Title: PI 18:1_20:3

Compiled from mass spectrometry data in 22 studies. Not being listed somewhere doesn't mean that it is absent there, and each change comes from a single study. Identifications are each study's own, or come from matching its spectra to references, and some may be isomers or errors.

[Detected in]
liver (Mus musculus) | 4 studies
white adipose tissue (Mus musculus) | 2 studies
17CM98 cells (Canis lupus familiaris) | 1 study
Abram cells (Canis lupus familiaris) | 1 study
Angus cells (Canis lupus familiaris) | 1 study
Bliley cells (Canis lupus familiaris) | 1 study
CML10C2 cells (Canis lupus familiaris) | 1 study
CML6M cells (Canis lupus familiaris) | 1 study
CMT12 cells (Canis lupus familiaris) | 1 study
CMT27 cells (Canis lupus familiaris) | 1 study
CTAC cells (Canis lupus familiaris) | 1 study
Cindy-HSA cells (Canis lupus familiaris) | 1 study
D17 cells (Canis lupus familiaris) | 1 study
DH82 cells (Canis lupus familiaris) | 1 study
Den-HSA cells (Canis lupus familiaris) | 1 study
Gracie cells (Canis lupus familiaris) | 1 study
HMPOS cells (Canis lupus familiaris) | 1 study
Jones cells (Canis lupus familiaris) | 1 study
McKinley cells (Canis lupus familiaris) | 1 study
Moresco cells (Canis lupus familiaris) | 1 study
Nike cells (Canis lupus familiaris) | 1 study
OS24 cells (Canis lupus familiaris) | 1 study
OSA8 cells (Canis lupus familiaris) | 1 study
PARKS cells (Canis lupus familiaris) | 1 study
SB cells (Canis lupus familiaris) | 1 study
STSA-1 cells (Canis lupus familiaris) | 1 study
Tyler1 cells (Canis lupus familiaris) | 1 study
Tyler2 cells (Canis lupus familiaris) | 1 study
Yamane cells (Canis lupus familiaris) | 1 study
skeletal muscle (Danio rerio) | 1 study
HEK293 cells (Homo sapiens) | 1 study
K562 cells (Homo sapiens) | 1 study
tongue (Homo sapiens) | 1 study
subcutaneous adipose tissue (Homo sapiens) | 1 study
visceral adipose tissue (Homo sapiens) | 1 study
blood plasma (Homo sapiens) | 1 study
A549 cells (Homo sapiens) | 1 study
A549 cells (Homo sapiens with Rickettsia parkeri) | 1 study
MDA-MB-231 cells (Homo sapiens) | 1 study
U2OS cells (Homo sapiens) | 1 study
MIA PaCa-2 cells (Homo sapiens) | 1 study
Hep3B cells (Homo sapiens) | 1 study
RCC4 cells (Homo sapiens) | 1 study
heart (Mus musculus) | 1 study
testis (Mus musculus) | 1 study
NIH-3T3 cells (Mus musculus) | 1 study
skeletal muscle (Mus musculus) | 1 study
skin (Mus musculus) | 1 study
KPC cells (Mus musculus) | 1 study
liver tumor (Mus musculus) | 1 study
CD8+ T cells (Mus musculus) | 1 study
bone marrow-derived macrophages (Mus musculus) | 1 study
spleen (Myotis lucifugus) | 1 study
spleen (Myotis lucifugus with Pseudogymnoascus destructans) | 1 study

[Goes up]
lauric acid-rich diet vs normal chow, both with vehicle — plasma of female mice with experimental autoimmune encephalomyelitis — 14-fold (n=9)
LPS plus IFNγ vs untreated — bone marrow-derived macrophages from mice — 11-fold (n=4)
chronic 10% CCl4 vs olive oil control — liver of adult male mice — 2.3-fold (n=6)
thapsigargin (6 h) vs DMSO vehicle — mouse NIH-3T3 fibroblasts — 1.7-fold (n=3)
Fads2 knockout vs wild type — testis of 8-10 week old male C57BL/6J mice — 6-fold (n=3)
Fads2 knockout vs wild type — white adipose tissue of 8-10 week old male C57BL/6J mice — 1.9-fold (n=3)

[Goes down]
Scd1-defective (Scd1 ab-2J) vs wild type — liver of 6-week-old male C57BL/6J mice — 8.8-fold (n=5)
serum-free medium (24 h) vs DMSO vehicle in serum-containing medium — mouse NIH-3T3 fibroblasts — 1.8-fold (n=3)
staurosporine (24 h) vs DMSO vehicle — mouse NIH-3T3 fibroblasts — 2-fold (n=3)
dimerizer (24 h) vs untreated — human U2OS osteosarcoma cells expressing Dmr-PERK — 1.6-fold (n=3)
Scd1-defective (Scd1 ab-2J) vs wild type — white abdominal fat of 6-week-old male C57BL/6J mice — 3.6-fold (n=5)